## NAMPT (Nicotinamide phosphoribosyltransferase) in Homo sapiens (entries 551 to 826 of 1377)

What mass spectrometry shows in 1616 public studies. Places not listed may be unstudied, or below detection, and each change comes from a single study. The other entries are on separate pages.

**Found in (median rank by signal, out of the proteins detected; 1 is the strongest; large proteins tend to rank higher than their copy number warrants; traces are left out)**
- HMEC-1 cells | rank 710 of 3300 (1 study)
- skull | rank 800 of 4200 (2 studies, 610 to 990)
- HGEK-16 gingival keratinocytes | rank 690 of 3100 (1 study)
- MOLT-16 cells | rank 720 of 3400 (1 study)
- RPE1 cells | rank 690 of 3000 (5 studies, 580 to 1000)
- pluripotent stem cells | rank 940 of 5600 (1 study)
- HGEK-16 gingival keratinocytes (Homo sapiens with Aggregatibacter aphrophilus) | rank 720 of 3300 (1 study)
- proximal colon | rank 500 of 1600 (1 study)
- OCI cells | rank 670 of 2900 (1 study)
- cancer cell lines | rank 1000 of 6900 (2 studies, 210 to 1900)
- HAP1 cells | rank 1100 of 7000 (12 studies, middle half 790 to 1300)
- SK-N-BE(2) cells (Homo sapiens with Human alphaherpesvirus 3) | rank 940 of 5600 (1 study)
- osteoblasts | rank 1100 of 7100 (1 study)
- Ewing sarcoma xenograft tumors (Homo sapiens with Mus musculus) | rank 940 of 5600 (1 study)
- EOL-1 cells | rank 970 of 5900 (1 study)
- placental villi | rank 720 of 3200 (1 study)
- LOUCY cells | rank 770 of 3600 (1 study)
- HGEK-16 gingival keratinocytes (Homo sapiens with Aggregatibacter actinomycetemcomitans) | rank 730 of 3300 (1 study)
- OCI-AML2 cells | rank 920 of 5200 (2 studies, 920 to 930)
- MM6 cells | rank 980 of 5900 (1 study)
- CuFi-5 cells | rank 780 of 3700 (1 study)
- HepG2 cells | rank 1000 of 6200 (19 studies, middle half 820 to 1200)
- epidermal keratinocytes | rank 650 of 2600 (2 studies, 330 to 970)
- PEER cells | rank 750 of 3400 (1 study)
- colorectal cancer organoids | rank 1000 of 6200 (3 studies, 320 to 1300)
- T-ALL cells | rank 1100 of 7500 (1 study)
- Burkitt lymphoma tumor | rank 900 of 4900 (1 study)
- colon | rank 850 of 4300 (8 studies, middle half 770 to 960)
- SW1710 cells | rank 650 of 2500 (1 study)
- RT-112 cells | rank 660 of 2600 (2 studies, 640 to 680)
- myoblasts | rank 670 of 2700 (2 studies, 340 to 1000)
- valve interstitial cells | rank 1100 of 7600 (1 study)
- iPSC-derived midbrain dopaminergic neurons | rank 1100 of 6800 (2 studies, 1000 to 1200)
- brainstem | rank 830 of 4000 (1 study)
- Kasumi-1 cells | rank 880 of 4500 (3 studies, 840 to 1100)
- iPSC-derived astrocytes (Homo sapiens with JC polyomavirus) | rank 1100 of 7600 (1 study)
- MRC-5 cells | rank 910 of 4700 (2 studies, 740 to 1100)
- pluripotent stem cell-derived neurons | rank 840 of 4100 (1 study)
- leukemic stem/progenitor cells | rank 1200 of 7800 (1 study)
- HD-MB03 cells | rank 870 of 4300 (2 studies, 750 to 990)
- skin tumor | rank 1100 of 6500 (1 study)
- carotid atherosclerotic plaque | rank 730 of 3000 (2 studies, 710 to 750)
- olfactory mucosa | rank 770 of 3300 (1 study)
- Ewing sarcoma cells | rank 1100 of 7300 (1 study)
- KGN cells | rank 850 of 4100 (3 studies, 340 to 1400)
- hepatic progenitor cells | rank 780 of 3400 (1 study)
- nasal epithelium ALI culture (Homo sapiens with Severe acute respiratory syndrome coronavirus 2) | rank 880 of 4300 (1 study)
- tumor | rank 1100 of 6200 (1 study)
- hippocampal graft (Homo sapiens with Mus musculus) | rank 1200 of 7600 (1 study)
- LGG275 astrocytoma cells | rank 980 of 5300 (1 study)
- iPSC-derived cardiac cells | rank 1100 of 6800 (1 study)
- SK-MEL-147 cells | rank 1200 of 8000 (1 study)
- left atrial appendage | rank 630 of 2200 (1 study)
- SK-OV-3 cells | rank 900 of 4400 (4 studies, 560 to 1200)
- kidney tubulointerstitium | rank 1100 of 6800 (1 study)
- patient-derived glioblastoma cells | rank 870 of 4100 (1 study)
- pancreatic ductal adenocarcinoma xenograft (Homo sapiens with Mus musculus) | rank 720 of 2800 (1 study)
- HPB-ALL cells | rank 780 of 3200 (1 study)
- bone marrow plasma cells | rank 960 of 4900 (2 studies, 830 to 1100)
- chronic lymphocytic leukemia cells | rank 840 of 3800 (3 studies, 590 to 1500)
- iPSC-derived neural cells | rank 1200 of 8300 (1 study)
- HGEK-16 gingival keratinocytes (Homo sapiens with Aggregatibacter aphrophilus with Aggregatibacter actinomycetemcomitans) | rank 790 of 3300 (1 study)
- hepatic stellate cells | rank 1100 of 6400 (1 study)
- vertebra | rank 1000 of 5700 (1 study)
- SEM cells | rank 1200 of 8100 (1 study)
- BJ-5ta cells | rank 1100 of 6400 (1 study)
- dermal fibroblasts | rank 1000 of 5300 (10 studies, middle half 910 to 1700)
- AML cells | rank 1100 of 5800 (4 studies, 1000 to 1900)
- dental pulp stem cells | rank 920 of 4400 (1 study)
- KM12 cells | rank 1000 of 5500 (2 studies, 590 to 1500)
- H292 cells | rank 570 of 1700 (1 study)
- honeycomb cyst airway | rank 830 of 3500 (1 study)
- T47D cells | rank 910 of 4300 (8 studies, middle half 780 to 1100)
- cerebral thrombus | rank 320 of 530 (1 study)
- CD4+ T cells | rank 1000 of 5200 (4 studies, 640 to 2200)
- memory T cells | rank 1000 of 5500 (1 study)
- astrocytes | rank 890 of 4000 (3 studies, 720 to 1100)
- iPSC-derived neurons | rank 1200 of 6800 (6 studies, 540 to 1800)
- dentate gyrus | rank 990 of 4900 (1 study)
- NCI-H2030 cells | rank 1100 of 5600 (2 studies, 700 to 1400)
- CCRF-CEM cells | rank 860 of 3600 (1 study)
- Huh7 cells (Homo sapiens with SARS coronavirus) | rank 1200 of 6500 (1 study)
- pancreas | rank 970 of 4500 (5 studies, 420 to 2400)
- naive T cells | rank 1100 of 5400 (1 study)
- midbrain organoids | rank 960 of 4400 (2 studies, 760 to 1200)
- olfactory bulb | rank 800 of 3000 (2 studies, 790 to 810)
- bone marrow mesenchymal progenitor cells | rank 860 of 3500 (1 study)
- type 1 skeletal muscle fibers | rank 630 of 1900 (1 study)
- fibroblasts (Homo sapiens with Murine respirovirus) | rank 1200 of 7300 (1 study)
- HEK293A cells | rank 970 of 4400 (1 study)
- fibroblasts | rank 1100 of 5700 (6 studies, 280 to 2000)
- Hs 578T cells | rank 1100 of 5800 (1 study)
- SK-N-SH cells (Homo sapiens with West Nile virus) | rank 830 of 3200 (1 study)
- vertebra bone marrow | rank 1100 of 5400 (1 study)
- semen | rank 400 of 720 (1 study)
- colorectal adenoma | rank 1100 of 5200 (2 studies, 820 to 1300)
- SET-2 cells | rank 1100 of 5900 (1 study)
- SUP-T1 cells | rank 770 of 2700 (2 studies, 750 to 780)
- LUHMES cells | rank 1000 of 4700 (2 studies)
- MRC-5 cells (Homo sapiens with Simian adenovirus Y25 with Severe acute respiratory syndrome coronavirus 2) | rank 1100 of 5900 (1 study)
- VM-Cub-1 cells | rank 730 of 2400 (1 study)
- prefrontal cortex | rank 1400 of 8500 (1 study)
- exocrine pancreas parenchyma | rank 740 of 2500 (1 study)
- MOLM-13 cells | rank 1000 of 4800 (4 studies, 820 to 1300)
- ChiPS4 cells | rank 930 of 3900 (1 study)
- pancreatic neuroendocrine neoplasm | rank 1200 of 7000 (1 study)
- ERα-CALUX cells | rank 1000 of 4700 (1 study)
- SIG-M5 cells | rank 1100 of 5800 (1 study)
- amygdala | rank 620 of 1700 (1 study)
- nasal epithelium ALI culture | rank 990 of 4300 (1 study)
- paraganglioma | rank 890 of 3500 (1 study)
- NLF cells | rank 910 of 3600 (1 study)
- urinary bladder | rank 850 of 3100 (2 studies, 670 to 1000)
- cardiac fibroblasts | rank 860 of 3200 (2 studies, 550 to 1200)
- neural progenitor cells | rank 1200 of 5700 (5 studies, 470 to 1400)
- RMG-1 cells | rank 770 of 2500 (1 study)
- bronchoalveolar lavage fluid | rank 580 of 1400 (4 studies, 180 to 710)
- CD34+ bone marrow cells | rank 990 of 4100 (1 study)
- iPSC-derived cortical neurons | rank 1100 of 5500 (2 studies, 640 to 1600)
- LNCaP-abl cells | rank 670 of 1900 (1 study)
- peripheral blood leukocytes | rank 990 of 4100 (1 study)
- olfactory neuroepithelial cells | rank 840 of 2900 (1 study)
- Hs68 cells | rank 530 of 1200 (1 study)
- SK-N-SH cells (Homo sapiens with Japanese encephalitis virus) | rank 890 of 3200 (1 study)
- CD8+ T cell clones | rank 840 of 2800 (1 study)
- small intestine epithelium | rank 470 of 890 (1 study)
- induced neurons | rank 1200 of 5900 (5 studies, 1000 to 1700)
- placenta | rank 800 of 2500 (1 study)
- CD4+CCR6+ T cells | rank 1100 of 5000 (1 study)
- kidney cortex | rank 1100 of 4600 (2 studies, 850 to 1300)
- P12-ICHIKAWA cells | rank 920 of 3300 (1 study)
- HCC38 cells | rank 500 of 960 (1 study)
- anus | rank 810 of 2600 (1 study)
- hippocampus | rank 1000 of 4100 (4 studies, 680 to 2700)
- white matter | rank 890 of 3100 (4 studies, 510 to 1000)
- 3D intestinal model (Homo sapiens with Entamoeba histolytica) | rank 560 of 1200 (1 study)
- H1688 cells | rank 750 of 2200 (1 study)
- temporal lobe | rank 1000 of 3800 (1 study)
- maternal-fetal contact region | rank 570 of 1200 (1 study)
- carotid artery | rank 760 of 2200 (1 study)
- breast | rank 780 of 2300 (6 studies, 410 to 1600)
- differentiated neural progenitor cells | rank 1300 of 5900 (1 study)
- skin-derived mast cells | rank 1000 of 4100 (1 study)
- cardiac organoids | rank 1200 of 5200 (2 studies, 900 to 1500)
- proximal tubular epithelial cells | rank 1300 of 6400 (1 study)
- melanoma tumor | rank 860 of 2700 (1 study)
- spleen | rank 940 of 3200 (1 study)
- retina | rank 1100 of 4100 (2 studies, 930 to 1200)
- SU-DIPGXIII cells | rank 850 of 2600 (1 study)
- HK-2 cells | rank 1100 of 4600 (2 studies, 760 to 1500)
- 3D intestinal model | rank 550 of 1100 (1 study)
- KBM-7 cells | rank 1500 of 7500 (1 study)
- peripheral blood mononuclear cells | rank 1300 of 5900 (5 studies, 530 to 1600)
- BE(2)-C cells | rank 1200 of 5400 (2 studies, 660 to 1800)
- Huh7 cells (Homo sapiens with MERS coronavirus) | rank 1400 of 6900 (1 study)
- KG-1a cells | rank 1300 of 6000 (1 study)
- bone marrow mesenchymal stem cells | rank 1100 of 4000 (3 studies, 870 to 1100)
- blastocyst | rank 1300 of 5800 (1 study)
- A673 cells | rank 1300 of 5900 (2 studies, 680 to 1900)
- peripheral blood leukemia cells | rank 1300 of 5600 (3 studies, 900 to 1600)
- ALL-SIL cells | rank 980 of 3300 (1 study)
- skeletal muscle | rank 800 of 2200 (15 studies, middle half 670 to 990)
- epithelium overlying fibroblastic foci | rank 860 of 2500 (1 study)
- left ventricle myocardium | rank 900 of 2700 (2 studies, 510 to 1300)
- terminal ileum | rank 680 of 1500 (1 study)
- pelvis bone marrow | rank 1300 of 5500 (1 study)
- iPSC-derived podocytes | rank 1000 of 3400 (1 study)
- NCM460 cells | rank 640 of 1300 (1 study)
- urine | rank 810 of 2100 (2 studies, 310 to 1300)
- epidermis of skin equivalent | rank 1100 of 3700 (1 study)
- SK-N-SH cells | rank 1000 of 3300 (1 study)
- iPSC-derived cardiomyocytes | rank 1200 of 4600 (8 studies, middle half 670 to 1400)
- Patu-T cells | rank 930 of 2800 (1 study)
- gastric tumor tissue immune cells | rank 720 of 1600 (1 study)
- myoblasts (Homo sapiens with Zika virus) | rank 1000 of 3300 (1 study)
- induced hepatocytes | rank 1400 of 5900 (1 study)
- embryo | rank 620 of 1200 (1 study)
- A1847 cells | rank 1200 of 4400 (1 study)
- IMR-90 cells | rank 1500 of 7500 (1 study)
- heart | rank 1100 of 3500 (4 studies, 720 to 1700)
- D283 Med cells | rank 1800 of 9600 (1 study)
- AMO-1 cells | rank 1100 of 3900 (2 studies, 770 to 1500)
- Hep3B2.1-7 cells | rank 1500 of 6600 (1 study)
- skull bone marrow | rank 1200 of 4300 (1 study)
- teratoma | rank 1100 of 3400 (1 study)
- soleus muscle | rank 1200 of 4700 (2 studies, 960 to 1500)
- lymph node perfusate | rank 700 of 1500 (1 study)
- KYSE-270 cells | rank 1700 of 8300 (1 study)
- colon submucosa/wall | rank 1000 of 3000 (1 study)
- visceral adipose tissue | rank 890 of 2400 (2 studies, 460 to 1300)
- adipose-derived stem cells | rank 1000 of 3100 (1 study)
- KARPAS-45 cells | rank 1100 of 3400 (1 study)
- SK-N-BE(2)-C cells | rank 1300 of 4700 (1 study)
- sonicate fluid | rank 800 of 1900 (2 studies, 660 to 950)
- myotubes | rank 1100 of 3500 (2 studies, 350 to 1800)
- cardiac microtissue | rank 1100 of 3300 (1 study)
- craniopharyngioma | rank 1100 of 3600 (1 study)
- subcutaneous adipose tissue | rank 1200 of 3900 (3 studies, 680 to 1200)
- AC16 cells (Homo sapiens with Severe acute respiratory syndrome coronavirus 2) | rank 1200 of 4400 (1 study)
- HSB-2 cells | rank 1100 of 3300 (1 study)
- OCI-AML3 cells | rank 1200 of 4300 (3 studies, 680 to 1300)
- dental plaque (microbial community with Homo sapiens) | rank 940 of 2500 (1 study)
- LPS141 cells | rank 1500 of 6600 (1 study)
- hematopoietic stem cells | rank 1100 of 3500 (1 study)
- RERF-LC-KJ cells | rank 1100 of 3300 (1 study)
- pancreatic stroma | rank 860 of 2000 (1 study)
- fibroblastic foci | rank 860 of 2000 (2 studies, 830 to 880)
- MKN45 cells | rank 940 of 2400 (1 study)
- NCI-H23 cells | rank 1400 of 5400 (2 studies, 480 to 2300)
- PANC-1 and stellate cell co-culture | rank 900 of 2200 (1 study)
- lung alveoli | rank 790 of 1700 (1 study)
- neurons | rank 1500 of 5800 (1 study)
- OMM2.3 cells | rank 1100 of 3300 (1 study)
- regulatory T cells | rank 1100 of 3100 (1 study)
- myocardium | rank 1000 of 2800 (1 study)
- thymus | rank 1100 of 3100 (1 study)
- femoral artery | rank 1200 of 3600 (1 study)
- CD4+ CAR-T cells | rank 1400 of 5100 (1 study)
- thyroid gland | rank 1300 of 4100 (2 studies, 1100 to 1400)
- breast cell lines | rank 950 of 2300 (1 study)
- kidney tubules | rank 1400 of 5000 (1 study)
- hTERT-BJ-5ta fibroblasts | rank 950 of 2300 (1 study)
- thoracic aorta | rank 1600 of 6800 (1 study)
- MV4-11 cells | rank 1600 of 6300 (6 studies, 1000 to 2000)
- NCI-H1650 cells | rank 1200 of 3300 (1 study)
- alveoli | rank 740 of 1400 (1 study)
- brain | rank 1400 of 4700 (5 studies, 470 to 1600)
- meninges | rank 1100 of 2800 (2 studies, 580 to 1500)
- NCI-H660 cells | rank 2000 of 9500 (1 study)
- neuroepithelial stem cells | rank 1200 of 3200 (1 study)
- HSMM-C3 cells | rank 1300 of 4100 (1 study)
- mature scar | rank 770 of 1400 (1 study)
- TIG-3 cells | rank 1700 of 6700 (1 study)
- HCT-15 cells | rank 1600 of 5900 (2 studies, 720 to 2500)
- NUGC-4 cells | rank 1000 of 2300 (1 study)
- double-positive cells | rank 1600 of 5800 (1 study)
- air-liquid interface bronchial epithelial cultures (Homo sapiens with Rhinovirus C) | rank 900 of 1900 (1 study)
- VL-17A cells | rank 1600 of 6100 (1 study)
- C-28/I2 cells | rank 1300 of 3800 (1 study)
- cerebral cortex | rank 1500 of 5500 (5 studies, 940 to 1600)
- C-33 A cells | rank 770 of 1400 (1 study)
- Huh7 cells (Homo sapiens with Severe acute respiratory syndrome coronavirus 2) | rank 1600 of 5900 (2 studies, 1100 to 2100)
- testicular peritubular cells | rank 1100 of 2600 (2 studies, 750 to 1400)
- small airway | rank 1100 of 2600 (1 study)
- glomerulus | rank 920 of 1900 (3 studies, 850 to 1100)
- kidney | rank 1300 of 3600 (6 studies, 560 to 2000)
- neural stem cell spheroids | rank 1100 of 2600 (1 study)
- glomeruli | rank 1300 of 4000 (2 studies, 1200 to 1500)
- brain organoids (Homo sapiens with Oropouche virus) | rank 1500 of 5200 (1 study)
- skeletal muscle fibers | rank 1000 of 2200 (5 studies, 620 to 1200)
- temporal cortex | rank 1500 of 4800 (2 studies, 1300 to 1700)
- middle temporal gyrus | rank 1200 of 3200 (1 study)
- muscle-tendon tissue | rank 1200 of 3000 (1 study)
- peripheral blood AML blasts | rank 1600 of 5500 (1 study)
- right atrial appendage | rank 1400 of 3900 (1 study)
- pheochromocytoma cells | rank 1300 of 3600 (1 study)
- SCC-25 cells | rank 1300 of 3300 (1 study)
- interventricular septum | rank 1700 of 5400 (1 study)
- lymph node | rank 1000 of 2000 (1 study)
- brainstem organoids | rank 1200 of 3000 (1 study)
- HMC3 cells | rank 2000 of 8100 (2 studies, 1000 to 3100)
- OVCAR-8 cells | rank 1800 of 6000 (3 studies, 1100 to 2400)
- UMRC-2 cells | rank 1100 of 2400 (1 study)
- Purkinje cells | rank 1400 of 3400 (1 study)
- HEL cells | rank 1700 of 5500 (1 study)
- OV231 cells | rank 2000 of 7200 (1 study)
- frontal cortex | rank 1400 of 3700 (5 studies, 820 to 2900)
- B cells | rank 1600 of 4900 (2 studies, 1200 to 2100)
- THP-1 cells | rank 1600 of 4600 (18 studies, middle half 1400 to 1900)
- BT12 cells | rank 1100 of 2400 (1 study)
- MDA-MB-435 cells | rank 1100 of 2000 (1 study)
- conventional CD4+ T cells | rank 1300 of 3000 (1 study)
- THP-1 cells (Homo sapiens with Semliki Forest virus) | rank 1700 of 4900 (1 study)
- MO3.13 cells | rank 1300 of 3200 (1 study)
- substantia nigra | rank 1700 of 5000 (2 studies, 1400 to 2000)
- sensorimotor cortex | rank 1400 of 3200 (1 study)